**Chlorocebus sabaeus SPATS2L (Spermatogenesis associated serine rich 2 like)**

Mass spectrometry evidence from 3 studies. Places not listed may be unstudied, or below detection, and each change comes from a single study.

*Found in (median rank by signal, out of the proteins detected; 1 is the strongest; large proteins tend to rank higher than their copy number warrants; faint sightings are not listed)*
• Vero E6 cells — no. 1800 of 6100 (1 study)
• Vero E6 cells (Chlorocebus sabaeus with Severe acute respiratory syndrome coronavirus 2) — no. 2100 of 5300 (2 studies, 1200 to 3000)
• COS-7 cells — no. 3700 of 7900 (1 study)

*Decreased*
• Vero E6 African green monkey kidney cells | SARS-CoV-2 infection (24 h) vs mock | 1.6× (n=3)